SERPIND1, Serpin family D member 1, Equus caballus

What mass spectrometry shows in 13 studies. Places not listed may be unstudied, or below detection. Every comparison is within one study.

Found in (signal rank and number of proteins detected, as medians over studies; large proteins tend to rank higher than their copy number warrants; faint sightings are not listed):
• synovial fluid | rank 49 of 420 (2 studies, 48 to 50)
• common digital extensor tendon | rank 160 of 3800 (1 study)
• deep digital flexor tendon | rank 180 of 3900 (1 study)
• superficial digital flexor tendon | rank 270 of 4600 (1 study)
• peritoneal fluid | rank 47 of 100 (1 study)
• blood plasma | rank 75 of 130 (1 study)
• blood serum | rank 73 of 110 (1 study)
• right ventricle | rank 600 of 4600 (1 study)
• articular cartilage | rank 580 of 3000 (1 study)
• uterine fluid | rank 210 of 360 (1 study)
• right atrium | rank 860 of 3900 (2 studies, 530 to 1200)
• endometrium | rank 630 of 2000 (1 study)
• left atrium | rank 1200 of 3100 (3 studies, 700 to 1200)
• left ventricle | rank 1300 of 3600 (2 studies, 870 to 1800)

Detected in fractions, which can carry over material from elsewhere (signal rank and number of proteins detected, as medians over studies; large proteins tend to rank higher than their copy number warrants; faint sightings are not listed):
• blood plasma, depleted of abundant proteins | rank 34 of 930 (1 study)
• synovial fluid, depleted of abundant proteins | rank 34 of 280 (1 study)